**Suppressive immunomodulating factor (Tc00.1047053504057.97) in Trypanosoma cruzi**

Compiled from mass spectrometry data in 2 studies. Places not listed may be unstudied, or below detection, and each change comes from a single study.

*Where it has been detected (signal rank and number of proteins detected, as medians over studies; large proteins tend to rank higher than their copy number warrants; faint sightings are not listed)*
* amastigotes — rank 1000 of 4700 (1 study)
* epimastigotes — rank 1500 of 7500 (1 study)
* cultured cells (Trypanosoma cruzi with Rattus norvegicus) — rank 1000 of 3100 (1 study)
* cultured cells — rank 1400 of 3200 (1 study)
* trypomastigotes — rank 1500 of 3400 (1 study)

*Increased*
* Trypanosoma cruzi Sylvio X10 amastigotes purified from infected H9-C2 cardiomyocyte cultures vs Trypanosoma cruzi Sylvio X10 epimastigotes from axenic culture; amastigotes vs epimastigotes: 1.5x (n=4)